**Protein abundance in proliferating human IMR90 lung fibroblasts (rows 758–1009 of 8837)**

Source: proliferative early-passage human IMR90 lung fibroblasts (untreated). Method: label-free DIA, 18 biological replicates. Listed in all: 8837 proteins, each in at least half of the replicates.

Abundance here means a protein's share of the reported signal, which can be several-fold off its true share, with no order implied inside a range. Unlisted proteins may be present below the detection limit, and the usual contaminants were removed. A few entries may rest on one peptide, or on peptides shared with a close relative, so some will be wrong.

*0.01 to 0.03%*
symbol	description
AARS1	Alanine--tRNA ligase, cytoplasmic
ABCE1	ATP-binding cassette sub-family E member 1
ACTL6A	Actin-like protein 6A
ADSS2	Adenylosuccinate synthetase isozyme 2
AIMP2	Aminoacyl tRNA synthase complex-interacting multifunctional protein 2
ALDH7A1	Alpha-aminoadipic semialdehyde dehydrogenase
ALDOC	Fructose-bisphosphate aldolase C
ANP32A	Acidic leucine-rich nuclear phosphoprotein 32 family member A
AP1B1	AP-1 complex subunit beta-1
AP1G1	AP-1 complex subunit gamma-1
AP3B1	AP-3 complex subunit beta-1
APRT	Adenine phosphoribosyltransferase
ARF6	ADP-ribosylation factor 6
ARL8B	ADP-ribosylation factor-like protein 8B
ARPC5L	Actin-related protein 2/3 complex subunit 5-like protein
ASPH	Aspartyl/asparaginyl beta-hydroxylase
ATP5F1D	ATP synthase F(1) complex subunit delta, mitochondrial
ATP5MG	ATP synthase F(0) complex subunit g, mitochondrial
ATP6V1B2	V-type proton ATPase subunit B, brain isoform
ATP6V1E1	V-type proton ATPase subunit E 1
BAG2	BAG family molecular chaperone regulator 2
BAX	Apoptosis regulator BAX
BCAP31	B-cell receptor-associated protein 31
BCLAF1	Bcl-2-associated transcription factor 1
BLMH	Bleomycin hydrolase
BLVRA	Biliverdin reductase A
BLVRB	Flavin reductase (NADPH)
BRIX1	Ribosome biogenesis protein BRX1 homolog
BUB3	Mitotic checkpoint protein BUB3
CAD	Multifunctional protein CAD
CBX3	Chromobox protein homolog 3
CBX5	Chromobox protein homolog 5
CDK1	Cyclin-dependent kinase 1
CERS2	Ceramide synthase 2
CLIP1	CAP-Gly domain-containing linker protein 1
COLGALT1	Procollagen galactosyltransferase 1
COMT	Catechol O-methyltransferase
COPE	Coatomer subunit epsilon
COPZ1	Coatomer subunit zeta-1
CRK	Adapter molecule crk
CRYAB	Alpha-crystallin B chain
CRYZ	Quinone oxidoreductase
CSPG4	Chondroitin sulfate proteoglycan 4
CSRP2	Cysteine and glycine-rich protein 2
CTNNB1	Catenin beta-1
CTNND1	Catenin delta-1
DBI	Acyl-CoA-binding protein
DDX6	Probable ATP-dependent RNA helicase DDX6
DHCR24	Delta(24)-sterol reductase
DNAJA1	DnaJ homolog subfamily A member 1
DNAJC7	DnaJ homolog subfamily C member 7
DNAJC9	DnaJ homolog subfamily C member 9
DNMT1	DNA (cytosine-5)-methyltransferase 1
DTYMK	Thymidylate kinase
DYNC1I2	Cytoplasmic dynein 1 intermediate chain 2
ECHS1	Enoyl-CoA hydratase, mitochondrial
ECPAS	Proteasome adapter and scaffold protein ECM29
EFHD2	EF-hand domain-containing protein D2
EHD3	EH domain-containing protein 3
EIF2S2	Eukaryotic translation initiation factor 2 subunit 2
EIF2S3	Eukaryotic translation initiation factor 2 subunit 3
EIF3H	Eukaryotic translation initiation factor 3 subunit H
EIF3J	Eukaryotic translation initiation factor 3 subunit J
EIF4A2	Eukaryotic initiation factor 4A-II
EIF4G2	Eukaryotic translation initiation factor 4 gamma 2
ELOC	Elongin-C
EMD	Emerin
ERGIC1	Endoplasmic reticulum-Golgi intermediate compartment protein 1
ERP44	Endoplasmic reticulum resident protein 44
ETFB	Electron transfer flavoprotein subunit beta
EWSR1	RNA-binding protein EWS
FARSB	Phenylalanine--tRNA ligase beta subunit
FEN1	Flap endonuclease 1
FKBP3	Peptidyl-prolyl cis-trans isomerase FKBP3
FKBP4	Peptidyl-prolyl cis-trans isomerase FKBP4
FKBP9	Peptidyl-prolyl cis-trans isomerase FKBP9
FTL	Ferritin light chain
FUBP3	Far upstream element-binding protein 3
GALNT2	Polypeptide N-acetylgalactosaminyltransferase 2
GART	Trifunctional purine biosynthetic protein adenosine-3
GBE1	1,4-alpha-glucan-branching enzyme
GCN1	Stalled ribosome sensor GCN1
GET3	ATPase GET3
GMFB	Glia maturation factor beta
GMPS	GMP synthase [glutamine-hydrolyzing]
GNG12	Guanine nucleotide-binding protein G(I)/G(S)/G(O) subunit gamma-12
GNPNAT1	Glucosamine 6-phosphate N-acetyltransferase
GNS	N-acetylglucosamine-6-sulfatase
GOLT1B	Vesicle transport protein GOT1B
GRPEL1	GrpE protein homolog 1, mitochondrial
GYG1	Glycogenin-1
H1-2	Histone H1.2
H1-3	Histone H1.3
HACD3	Very-long-chain (3R)-3-hydroxyacyl-CoA dehydratase 3
HADHA	Trifunctional enzyme subunit alpha, mitochondrial
HDGF	Hepatoma-derived growth factor
HLA-A	HLA class I histocompatibility antigen, A alpha chain
HMGB2	High mobility group protein B2
HMGCS1	Hydroxymethylglutaryl-CoA synthase, cytoplasmic
HNRNPH2	Heterogeneous nuclear ribonucleoprotein H2
HP1BP3	Heterochromatin protein 1-binding protein 3
HPS6	BLOC-2 complex member HPS6
HSD17B12	Very-long-chain 3-oxoacyl-CoA reductase
HSD17B4	Peroxisomal multifunctional enzyme type 2
IGF2BP2	Insulin-like growth factor 2 mRNA-binding protein 2
IGF2R	Cation-independent mannose-6-phosphate receptor
IMMT	MICOS complex subunit MIC60
IPO4	Importin-4
IPO9	Importin-9
IQGAP2	Ras GTPase-activating-like protein IQGAP2
KPNA3	Importin subunit alpha-4
LEO1	RNA polymerase-associated protein LEO1
LIMA1	LIM domain and actin-binding protein 1
LSM3	U6 snRNA-associated Sm-like protein LSm3
LTA4H	Leukotriene A-4 hydrolase
MANF	Mesencephalic astrocyte-derived neurotrophic factor
MAP2K1	Dual specificity mitogen-activated protein kinase kinase 1
MAP7D1	MAP7 domain-containing protein 1
MARS1	Methionine--tRNA ligase, cytoplasmic
MAT2B	Methionine adenosyltransferase 2 subunit beta
MCM2	DNA replication licensing factor MCM2
MCM3	DNA replication licensing factor MCM3
MCM6	DNA replication licensing factor MCM6
MCTS1	Malignant T-cell-amplified sequence 1
MPDU1	Mannose-P-dolichol utilization defect 1 protein
MTAP	S-methyl-5'-thioadenosine phosphorylase
MTHFD1L	Monofunctional C1-tetrahydrofolate synthase, mitochondrial
MXRA8	Matrix remodeling-associated protein 8
MYEF2	Myelin expression factor 2
NAA15	N-alpha-acetyltransferase 15, NatA auxiliary subunit
NAPA	Alpha-soluble NSF attachment protein
NASP	Nuclear autoantigenic sperm protein
NDUFS3	NADH dehydrogenase [ubiquinone] iron-sulfur protein 3, mitochondrial
NDUFS7	NADH dehydrogenase [ubiquinone] iron-sulfur protein 7, mitochondrial
NECAP2	Adaptin ear-binding coat-associated protein 2
NHERF1	Na(+)/H(+) exchange regulatory cofactor NHE-RF1
NOP58	Nucleolar protein 58
NSF	Vesicle-fusing ATPase
OXSR1	Serine/threonine-protein kinase OSR1
P3H1	Prolyl 3-hydroxylase 1
P4HA2	Prolyl 4-hydroxylase subunit alpha-2
PAFAH1B1	Platelet-activating factor acetylhydrolase IB subunit beta
PALLD	Palladin
PARVA	Alpha-parvin
PCMT1	Protein-L-isoaspartate(D-aspartate) O-methyltransferase
PDHA1	Pyruvate dehydrogenase E1 component subunit alpha, somatic form, mitochondrial
PDLIM4	PDZ and LIM domain protein 4
PEA15	Astrocytic phosphoprotein PEA-15
PFKL	ATP-dependent 6-phosphofructokinase, liver type
PGRMC1	Membrane-associated progesterone receptor component 1
PGRMC2	Membrane-associated progesterone receptor component 2
PHB1	Prohibitin 1
PICALM	Phosphatidylinositol-binding clathrin assembly protein
PLOD3	Multifunctional procollagen lysine hydroxylase and glycosyltransferase LH3
PMM2	Phosphomannomutase 2
PMPCA	Mitochondrial-processing peptidase subunit alpha
PPA2	Inorganic pyrophosphatase 2, mitochondrial
PPME1	Protein phosphatase methylesterase 1
PPP1CB	Serine/threonine-protein phosphatase PP1-beta catalytic subunit
PRKACA	cAMP-dependent protein kinase catalytic subunit alpha
PRMT5	Protein arginine N-methyltransferase 5
PRPF19	Pre-mRNA-processing factor 19
PRPF40A	Pre-mRNA-processing factor 40 homolog A
PRPS1	Ribose-phosphate pyrophosphokinase 1
PSAT1	Phosphoserine aminotransferase
PSMD4	26S proteasome non-ATPase regulatory subunit 4
PSMD5	26S proteasome non-ATPase regulatory subunit 5
PSME1	Proteasome activator complex subunit 1
PSPC1	Paraspeckle component 1
PTBP2	Polypyrimidine tract-binding protein 2
PTPA	Serine/threonine-protein phosphatase 2A activator
PUF60	Poly(U)-binding-splicing factor PUF60
PXN	Paxillin
RAB11B	Ras-related protein Rab-11B
RAB32	Ras-related protein Rab-32
RAB3B	Ras-related protein Rab-3B
RAP1A	Ras-related protein Rap-1A
RCN3	Reticulocalbin-3
REEP5	Receptor expression-enhancing protein 5
REXO2	Oligoribonuclease, mitochondrial
RPF2	Ribosome production factor 2 homolog
RPL26L1	Ribosomal protein uL24-like
RPS27	Small ribosomal subunit protein eS27
RSL1D1	Ribosomal L1 domain-containing protein 1
RSU1	Ras suppressor protein 1
RTRAF	RNA transcription, translation and transport factor protein
SAE1	SUMO-activating enzyme subunit 1
SARS1	Serine--tRNA ligase, cytoplasmic
SBDS	Ribosome maturation protein SBDS
SCAMP3	Secretory carrier-associated membrane protein 3
SCARB2	Lysosome membrane protein 2
SCP2	Sterol carrier protein 2
SDCBP	Syntenin-1
SEC24D	Protein transport protein Sec24D
SEC61B	Protein transport protein Sec61 subunit beta
SEC61G	Protein transport protein Sec61 subunit gamma
SF3A1	Splicing factor 3A subunit 1
SF3A3	Splicing factor 3A subunit 3
SF3B2	Splicing factor 3B subunit 2
SFXN1	Sideroflexin-1
SH3GL1	Endophilin-A2
SLC25A1	Tricarboxylate transport protein, mitochondrial
SLC25A22	Mitochondrial glutamate carrier 1
SLC25A24	Mitochondrial adenyl nucleotide antiporter SLC25A24
SLC38A2	Sodium-coupled neutral amino acid symporter 2
SMC4	Structural maintenance of chromosomes protein 4
SNRNP200	U5 small nuclear ribonucleoprotein 200 kDa helicase
SNRPA	U1 small nuclear ribonucleoprotein A
SNRPA1	U2 small nuclear ribonucleoprotein A'
SNTB2	Beta-2-syntrophin
SOD2	Superoxide dismutase [Mn], mitochondrial
SPCS3	Signal peptidase complex subunit 3
SRI	Sorcin
SRP54	Signal recognition particle subunit SRP54
SRP9	Signal recognition particle 9 kDa protein
SRPK1	SRSF protein kinase 1
SRPRB	Signal recognition particle receptor subunit beta
SRSF9	Serine/arginine-rich splicing factor 9
STAT1	Signal transducer and activator of transcription 1-alpha/beta
STOML2	Stomatin-like protein 2, mitochondrial
SUCLG1	Succinate--CoA ligase [ADP/GDP-forming] subunit alpha, mitochondrial
SUGT1	Protein SGT1 homolog
SUPT16H	FACT complex subunit SPT16
TARDBP	TAR DNA-binding protein 43
TAX1BP3	Tax1-binding protein 3
TBCA	Tubulin-specific chaperone A
TBCB	Tubulin-folding cofactor B
TBCD	Tubulin-specific chaperone D
TECR	Very-long-chain enoyl-CoA reductase
THRAP3	Thyroid hormone receptor-associated protein 3
TMEM43	Transmembrane protein 43
TMX3	Protein disulfide-isomerase TMX3
TOMM34	Mitochondrial import receptor subunit TOM34
TPP2	Tripeptidyl-peptidase 2
TPR	Nucleoprotein TPR
TRIM25	E3 ubiquitin/ISG15 ligase TRIM25
TSN	Translin
TTYH3	Protein tweety homolog 3
TWF1	Twinfilin-1
TXNDC12	Thioredoxin domain-containing protein 12
UACA	Uveal autoantigen with coiled-coil domains and ankyrin repeats
UAP1	UDP-N-acetylhexosamine pyrophosphorylase
UBA2	SUMO-activating enzyme subunit 2
UBAP2L	Ubiquitin-associated protein 2-like
UBE2K	Ubiquitin-conjugating enzyme E2 K
UBE2M	NEDD8-conjugating enzyme Ubc12
UGGT1	UDP-glucose:glycoprotein glucosyltransferase 1
UPF1	Regulator of nonsense transcripts 1
UQCRC2	Cytochrome b-c1 complex subunit 2, mitochondrial
VARS1	Valine--tRNA ligase
VPS26A	Vacuolar protein sorting-associated protein 26A
YKT6	Synaptobrevin homolog YKT6